Proteome changes in human SK-N-BE2 neuroblastoma cells 48 hours after varicella-zoster virus infection (rows 1–174 of 349)

Human SK-N-BE2 neuroblastoma cells were infected with the Oka strain of varicella-zoster virus (VZV) and compared with uninfected cells. Infection was by co-culture with infected MeWo cells across a porous transwell membrane. VZV is a neurotropic alphaherpesvirus whose immediate-early proteins, such as ORF62 and ORF63, drive viral gene expression. Its E3 ubiquitin ligase ORF61 can target host antiviral factors for degradation.

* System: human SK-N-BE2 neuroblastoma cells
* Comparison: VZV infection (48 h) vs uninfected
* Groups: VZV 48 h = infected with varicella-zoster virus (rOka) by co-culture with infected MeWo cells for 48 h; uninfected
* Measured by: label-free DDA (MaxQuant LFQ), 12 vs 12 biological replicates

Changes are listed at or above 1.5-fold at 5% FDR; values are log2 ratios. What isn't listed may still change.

Of 5686 proteins tested, 213 were higher and 136 lower in “VZV 48 h” than in “uninfected”.

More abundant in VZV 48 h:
Gene	Protein id	Protein name	Organism	Log2 fold change	Same direction in	q
ORF62	Q8AZM1	Major viral transcription factor ICP4 homolog	Varicella-zoster virus	+14.2	12/12	8e-25
ORF63	Q77NN7	Transcriptional regulator ICP22 homolog	Varicella-zoster virus	+13.2	12/12	5e-22
ORF9	Q4JQW6	Tegument protein VP22	Varicella-zoster virus	+12.3	12/12	6e-19
ORF40	Q4JQT5	ORF40	Varicella-zoster virus	+11.2	12/12	2e-19
ORF48	Q4JQS7	Alkaline nuclease	Varicella-zoster virus	+10.2	12/12	3e-21
gB	Q4JR05	Envelope glycoprotein B	Varicella-zoster virus	+10.1	12/12	2e-18
ORF4	Q4JQX1	mRNA export factor ICP27 homolog	Varicella-zoster virus	+10.0	12/12	2e-17
gH	Q775J3	Envelope glycoprotein H	Varicella-zoster virus	+9.9	12/12	3e-19
gI	Q77NN4	Envelope glycoprotein I	Varicella-zoster virus	+9.8	8/8	5e-16
ORF38	Q4JQT7	Tegument protein UL21 homolog	Varicella-zoster virus	+9.5	12/12	1e-16
DBP	Q4JQU6	Major DNA-binding protein	Varicella-zoster virus	+9.4	12/12	2e-16
TK	P0C0E6	Thymidine kinase	Varicella-zoster virus	+9.4	12/12	9e-21
ORF47	Q6YP73	Serine/threonine-protein kinase UL13 homolog	Varicella-zoster virus	+9.3	12/12	3e-16
ORF20	Q4JQV5	ORF20	Varicella-zoster virus	+9.1	12/12	5e-22
RIR1	Q4JQV6	Ribonucleoside-diphosphate reductase large subunit	Varicella-zoster virus	+9.0	12/12	2e-15
gM	Q77NP2	Envelope glycoprotein M	Varicella-zoster virus	+8.8	8/8	3e-09
ORF11	Q4JQW4	Tegument protein UL47 homolog	Varicella-zoster virus	+8.2	12/12	4e-19
ORF12	Q4JQW3	Tegument protein UL46 homolog	Varicella-zoster virus	+8.0	8/8	2e-11
ORF33	Q4JQU2	Capsid scaffolding protein	Varicella-zoster virus	+7.9	12/12	2e-13
ORF22	Q4JQX9	Large tegument protein deneddylase	Varicella-zoster virus	+7.8	12/12	2e-19
gE	Q9J3M8	Envelope glycoprotein E	Varicella-zoster virus	+7.8	12/12	4e-16
ORF44	Q4JQT1	ORF44	Varicella-zoster virus	+7.3	8/8	3e-09
ORF10	Q4JQW5	Tegument protein VP16 homolog	Varicella-zoster virus	+7.2	12/12	4e-13
ORF46	Q4JQS9	Tegument protein UL14 homolog	Varicella-zoster virus	+7.0	8/8	6e-11
ORF61	Q77NN8	RING-type E3 ubiquitin transferase	Varicella-zoster virus	+6.9	8/8	2e-08
DUT	Q4JQW7	Deoxyuridine 5'-triphosphate nucleotidohydrolase	Varicella-zoster virus	+6.9	12/12	4e-12
ORF21	Q4JQV4	ORF21	Varicella-zoster virus	+6.7	12/12	2e-12
ORF66	Q77NN5	non-specific serine/threonine protein kinase	Varicella-zoster virus	+6.5	12/12	5e-12
ORF16	Q4JQV9	DNA polymerase processivity factor	Varicella-zoster virus	+6.1	12/12	2e-10
ORF27	Q4JQU8	ORF27	Varicella-zoster virus	+5.9	12/12	1e-14
Q4JQS1	Q4JQS1	ORF54	Varicella-zoster virus	+5.7	12/12	5e-11
ORF43	Q4JQT2	ORF43	Varicella-zoster virus	+5.2	8/8	4e-08
ORF69	Q4JR15	Virion protein US10 homolog	Varicella-zoster virus	+5.2	4/4	0.0003
ORF45	Q4JQT0	ORF45	Varicella-zoster virus	+4.8	8/8	1e-07
ORF28	Q4JQU7	DNA polymerase catalytic subunit	Varicella-zoster virus	+4.7	12/12	2e-10
gK	Q4JQX0	Envelope glycoprotein K	Varicella-zoster virus	+3.9	12/12	1e-05
ORF17	Q4JQV8	Virion host shutoff protein	Varicella-zoster virus	+3.7	8/8	5e-11
HELI	Q9J3N5	DNA replication helicase	Varicella-zoster virus	+2.7	12/12	2e-09
SLC30A1	Q9Y6M5	Proton-coupled zinc antiporter SLC30A1	Homo sapiens	+2.3	8/8	5e-11
CLK1	P49759	Dual specificity protein kinase CLK1	Homo sapiens	+2.2	12/12	2e-12
ORF6	Q4JQW9	DNA primase	Varicella-zoster virus	+2.1	4/4	0.0004
MYCN	P04198	N-myc proto-oncogene protein	Homo sapiens	+2.1	12/12	2e-14
CCNB1	P14635	G2/mitotic-specific cyclin-B1	Homo sapiens	+1.8	12/12	1e-15
CKS2	P33552	Cyclin-dependent kinases regulatory subunit 2	Homo sapiens	+1.8	12/12	5e-10
FAM83D	Q9H4H8	Protein FAM83D	Homo sapiens	+1.7	12/12	1e-08
DLGAP5	Q15398	Disks large-associated protein 5	Homo sapiens	+1.5	12/12	8e-11
YRDC	Q86U90	Threonylcarbamoyl-AMP synthase	Homo sapiens	+1.5	12/12	5e-11
SLBP	Q14493	Histone RNA hairpin-binding protein	Homo sapiens	+1.5	12/12	5e-09
SQSTM1	Q13501	Sequestosome-1	Homo sapiens	+1.4	12/12	2e-12
KIFC1	Q9BW19	Kinesin-like protein KIFC1	Homo sapiens	+1.4	12/12	1e-12
CDC34	P49427	Ubiquitin-conjugating enzyme E2 R1	Homo sapiens	+1.4	12/12	3e-11
BCL10	O95999	B-cell lymphoma/leukemia 10	Homo sapiens	+1.3	4/4	0.0001
HMGCR	P04035	3-hydroxy-3-methylglutaryl-coenzyme A reductase	Homo sapiens	+1.3	12/12	2e-09
TUT1	Q9H6E5	Speckle targeted PIP5K1A-regulated poly(A) polymerase	Homo sapiens	+1.3	12/12	1e-09
VGF	O15240	Neurosecretory protein VGF	Homo sapiens	+1.3	12/12	5e-17
TACC3	Q9Y6A5	Transforming acidic coiled-coil-containing protein 3	Homo sapiens	+1.3	12/12	3e-13
WEE1	P30291	Wee1-like protein kinase	Homo sapiens	+1.3	12/12	7e-08
LRR1	Q96L50	Leucine-rich repeat protein 1	Homo sapiens	+1.3	8/8	6e-05
MAFF	Q9ULX9	Transcription factor MafF	Homo sapiens	+1.2	11/12	2e-06
LTV1	Q96GA3	Protein LTV1 homolog	Homo sapiens	+1.2	12/12	2e-11
CKAP2	Q8WWK9	Cytoskeleton-associated protein 2	Homo sapiens	+1.2	12/12	2e-12
KLF16	Q9BXK1	Krueppel-like factor 16	Homo sapiens	+1.2	12/12	6e-08
HSPA1A/HSPA1B	P0DMV8	Heat shock 70 kDa protein 1A	Homo sapiens	+1.2	12/12	2e-13
ZFP36L2	P47974	mRNA decay activator protein ZFP36L2	Homo sapiens	+1.2	12/12	1e-06
AURKA	O14965	Aurora kinase A	Homo sapiens	+1.2	8/8	2e-06
NAB2	Q15742	NGFI-A-binding protein 2	Homo sapiens	+1.2	9/11	0.0008
PEX13	Q92968	Peroxisomal membrane protein PEX13	Homo sapiens	+1.1	12/12	4e-07
CDC6	Q99741	Cell division control protein 6 homolog	Homo sapiens	+1.1	8/8	0.002
RRM2	P31350	Ribonucleoside-diphosphate reductase subunit M2	Homo sapiens	+1.1	12/12	1e-13
GTSE1	Q9NYZ3	G2 and S phase-expressed protein 1	Homo sapiens	+1.1	12/12	4e-08
UBE2R2	Q712K3	Ubiquitin-conjugating enzyme E2 R2	Homo sapiens	+1.1	12/12	4e-10
TIGAR	Q9NQ88	Fructose-2,6-bisphosphatase TIGAR	Homo sapiens	+1.1	12/12	2e-07
KIF11	P52732	Kinesin-like protein KIF11	Homo sapiens	+1.0	12/12	1e-11
ASPM	Q8IZT6	Abnormal spindle-like microcephaly-associated protein	Homo sapiens	+1.0	12/12	2e-11
ZBTB10	Q96DT7	Zinc finger and BTB domain-containing protein 10	Homo sapiens	+1.0	12/12	1e-09
NOPCHAP1	Q8N5I9	NOP protein chaperone 1	Homo sapiens	+1.0	4/4	0.0001
UBE2S	Q16763	Ubiquitin-conjugating enzyme E2 S	Homo sapiens	+1.0	12/12	6e-08
GCH1	P30793	GTP cyclohydrolase 1	Homo sapiens	+1.0	7/8	0.02
MLX	Q9UH92	Max-like protein X	Homo sapiens	+1.0	11/11	2e-06
FAM111B	Q6SJ93	Serine protease FAM111B	Homo sapiens	+1.0	12/12	2e-07
SNAP47	Q5SQN1	Synaptosomal-associated protein 47	Homo sapiens	+1.0	4/4	0.01
CXCR4	P61073	C-X-C chemokine receptor type 4	Homo sapiens	+1.0	6/6	0.0002

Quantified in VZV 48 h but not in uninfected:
Gene	Accession	Description	Replicates detected
ORF59	Q9J3N2	Uracil-DNA glycosylase	12/12
ORF23	Q4JQV2	Small capsomere-interacting protein	12/12
ORF7	Q4JQW8	Tegument protein UL51 homolog	12/12
ORF57	Q77NN9	Uncharacterized protein 57	12/12
ORF3	Q4JQX2	Tegument protein UL55 homolog	12/12
gL	Q9J3N1	Envelope glycoprotein L	12/12
ORF58	Q9J3N3	Nuclear phosphoprotein UL3 homolog	12/12
ORF35	Q4JQU0	Protein UL24 homolog	10/12
ORF52	Q9J3N6	DNA helicase/primase complex-associated protein	12/12
ORF15	Q4JQW0	Membrane protein UL43 homolog	12/12
ORF51	Q9J3N7	Replication origin-binding protein	12/12

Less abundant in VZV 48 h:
Gene name	Protein id	Protein name	Log2 fold change	Same direction in	q
SMCHD1	A6NHR9	Structural maintenance of chromosomes flexible hinge domain-containing protein 1	-2.9	12/12	1e-06
IFI16	Q16666	Gamma-interferon-inducible protein 16	-2.7	7/7	3e-12
SERPINE2	P07093	Glia-derived nexin	-1.8	11/11	3e-11
SAMD1	Q6SPF0	Sterile alpha motif domain-containing protein 1	-1.4	12/12	2e-09
TFAP2B	Q92481	Transcription factor AP-2-beta	-1.3	12/12	5e-10
ZNF462	Q96JM2	Zinc finger protein 462	-1.3	12/12	8e-07
XRN2	Q9H0D6	5'-3' exoribonuclease 2	-1.3	12/12	3e-10
HAND2	P61296	Heart- and neural crest derivatives-expressed protein 2	-1.3	11/11	2e-08
THSD7A	Q9UPZ6	Thrombospondin type-1 domain-containing protein 7A	-1.3	11/11	2e-06
DPT	Q07507	Dermatopontin	-1.2	11/11	8e-08
GATA3	P23771	Trans-acting T-cell-specific transcription factor GATA-3	-1.2	12/12	6e-10
DTNBP1	Q96EV8	Dysbindin	-1.2	7/7	0.001
POLR2K	P53803	DNA-directed RNA polymerases I, II, and III subunit RPABC4	-1.1	9/9	0.0008
IGSF3	O75054	Immunoglobulin superfamily member 3	-1.1	10/10	1e-05
CENPC	Q03188	Centromere protein C	-1.1	10/10	2e-09
B4GALT4	O60513	Beta-1,4-galactosyltransferase 4	-1.1	4/4	0.002
TWIST1/TWIST2	Q15672	Twist-related protein 1	-1.1	12/12	5e-07
TCF4	P15884	Transcription factor 4	-1.1	12/12	5e-12
CHCHD2/CHCHD2P9	Q9Y6H1	Coiled-coil-helix-coiled-coil-helix domain-containing protein 2	-1.1	12/12	1e-07
ENPP2	Q13822	Autotaxin	-1.1	12/12	4e-08
NRCAM	Q92823	Neuronal cell adhesion molecule	-1.1	12/12	1e-07
PDK1	Q15118	[Pyruvate dehydrogenase (acetyl-transferring)] kinase isozyme 1, mitochondrial	-1.0	12/12	2e-07
SORL1	Q92673	Sortilin-related receptor	-1.0	12/12	3e-09
CPE	P16870	Carboxypeptidase E	-1.0	12/12	3e-07
ALK	Q9UM73	ALK tyrosine kinase receptor	-1.0	7/7	2e-06
SMC5	Q8IY18	Structural maintenance of chromosomes protein 5	-0.9	12/12	9e-07
PROX1	Q92786	Prospero homeobox protein 1	-0.9	12/12	1e-07
ZFHX4	Q86UP3	Zinc finger homeobox protein 4	-0.9	11/12	3e-05
NRP2	O60462	Neuropilin-2	-0.9	12/12	4e-08
SMC6	Q96SB8	Structural maintenance of chromosomes protein 6	-0.9	12/12	1e-06
TCF3	P15923	Transcription factor E2-alpha	-0.9	12/12	1e-05
TMOD1	P28289	Tropomodulin-1	-0.9	12/12	9e-10
HLTF	Q14527	Helicase-like transcription factor	-0.9	12/12	1e-07
ATP2B4	P23634	Plasma membrane calcium-transporting ATPase 4	-0.9	6/6	0.0006
EEF2K	O00418	Eukaryotic elongation factor 2 kinase	-0.9	12/12	6e-07
EVL	Q9UI08	Ena/VASP-like protein	-0.9	9/9	2e-06
BACC1	Q8IXM2	BPTF-associated chromatin complex component 1	-0.9	12/12	1e-08
DCHS1	Q96JQ0	Protocadherin-16	-0.9	12/12	3e-06
TP53	P04637	Cellular tumor antigen p53	-0.9	12/12	6e-06
RBMS3	Q6XE24	RNA-binding motif, single-stranded-interacting protein 3	-0.9	10/10	1e-05
HDAC9	Q9UKV0	Histone deacetylase 9	-0.9	9/9	3e-07
CENPL	Q8N0S6	Centromere protein L	-0.9	5/5	0.0003
GTF3C2	Q8WUA4	General transcription factor 3C polypeptide 2	-0.9	12/12	5e-10
CGREF1	Q99674	Cell growth regulator with EF hand domain protein 1	-0.9	10/11	7e-05
LSAMP	Q13449	Limbic system-associated membrane protein	-0.9	12/12	2e-07
LUM	P51884	Lumican	-0.9	11/11	1e-05
CNTNAP1	P78357	Contactin-associated protein 1	-0.9	12/12	7e-08
PDK2	Q15119	[Pyruvate dehydrogenase (acetyl-transferring)] kinase isozyme 2, mitochondrial	-0.9	4/4	0.0008
CDKN2AIPNL	Q96HQ2	CDKN2AIP N-terminal-like protein	-0.8	6/6	4e-05
SPARC	P09486	SPARC	-0.8	9/10	0.0003
PHOX2A	O14813	Paired mesoderm homeobox protein 2A	-0.8	12/12	6e-10
HNRNPA2B1	P22626	Heterogeneous nuclear ribonucleoproteins A2/B1	-0.8	12/12	1e-07
BMPR1B	O00238	Bone morphogenetic protein receptor type-1B	-0.8	6/6	7e-05
KDM4B	O94953	Lysine-specific demethylase 4B	-0.8	12/12	2e-06
GATA2	P23769	Endothelial transcription factor GATA-2	-0.8	12/12	1e-05
RNF169	Q8NCN4	E3 ubiquitin-protein ligase RNF169	-0.8	12/12	1e-06
BCOR	Q6W2J9	BCL-6 corepressor	-0.8	10/12	4e-05
KIF26B	Q2KJY2	Kinesin-like protein KIF26B	-0.8	12/12	1e-06
PDCD4	Q53EL6	Programmed cell death protein 4	-0.8	12/12	2e-12
COL6A1	P12109	Collagen alpha-1(VI) chain	-0.8	12/12	3e-07
JAM2	P57087	Junctional adhesion molecule B	-0.8	12/12	3e-05
PXDN	Q92626	Peroxidasin homolog	-0.8	9/12	0.001
GTF3C1	Q12789	General transcription factor 3C polypeptide 1	-0.8	12/12	9e-08
IGF1R	P08069	Insulin-like growth factor 1 receptor	-0.8	12/12	6e-07
MAP7	Q14244	Ensconsin	-0.8	11/12	6e-05
ANO10	Q9NW15	Anoctamin-10	-0.8	2/2	0.03
TRIAP1	O43715	TP53-regulated inhibitor of apoptosis 1	-0.8	12/12	5e-06
MGA	Q8IWI9	MAX gene-associated protein	-0.7	11/12	1e-05
BRD3	Q15059	Bromodomain-containing protein 3	-0.7	12/12	5e-09
MELTF	P08582	Melanotransferrin	-0.7	10/11	6e-05
CYBC1	Q9BQA9	Cytochrome b-245 chaperone 1	-0.7	12/12	4e-05
ZNF536	O15090	Zinc finger protein 536	-0.7	6/7	0.001
MBNL2	Q5VZF2	Muscleblind-like protein 2	-0.7	10/10	4e-06
TIAM1	Q13009	Rho guanine nucleotide exchange factor TIAM1	-0.7	11/11	7e-06
CCDC71L	Q8N9Z2	Coiled-coil domain-containing protein 71L	-0.7	3/3	0.03
TCF12	Q99081	Transcription factor 12	-0.7	12/12	3e-10
COQ8A	Q8NI60	Atypical kinase COQ8A, mitochondrial	-0.7	12/12	2e-12
ZNF451	Q9Y4E5	E3 SUMO-protein ligase ZNF451	-0.7	10/12	1e-05
RSAD1	Q9HA92	Radical S-adenosyl methionine domain-containing protein 1, mitochondrial	-0.7	6/6	0.0002
ZMYND11	Q15326	Zinc finger MYND domain-containing protein 11	-0.7	12/12	2e-07
BNIP3L	O60238	BCL2/adenovirus E1B 19 kDa protein-interacting protein 3-like	-0.7	9/9	0.0005

The increases are dominated by VZV proteins, including immediate-early regulators, tegument proteins, glycoproteins and replication enzymes. These have no counterpart in uninfected cells, so their fold values mainly reflect detection over background. Among host proteins, the DNA sensor IFI16 falls strongly, consistent with its known degradation during VZV infection, and SMCHD1 falls further still. Several lineage transcription factors and markers of these neuroblastoma cells are also lower, including HAND2, GATA3, TFAP2B and ALK.